ARMC6 Armadillo repeat containing 6, Bos taurus

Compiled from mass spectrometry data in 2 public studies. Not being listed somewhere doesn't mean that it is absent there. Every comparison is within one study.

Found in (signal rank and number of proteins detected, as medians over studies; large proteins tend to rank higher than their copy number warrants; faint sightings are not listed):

sperm	#1100 of 2500 (1 study)

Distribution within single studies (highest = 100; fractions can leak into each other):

endometrium decellularized extracellular matrix 100, ovarian cortex decellularized extracellular matrix 68, oviduct decellularized extracellular matrix 41, ovarian medulla decellularized extracellular matrix 39

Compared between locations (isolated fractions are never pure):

endometrium vs oviduct, in Bos taurus decellularized extracellular matrix: 2.3× higher (n=10)
ovarian cortex vs ovarian medulla, in Bos taurus decellularized extracellular matrix: 1.7× higher (n=10)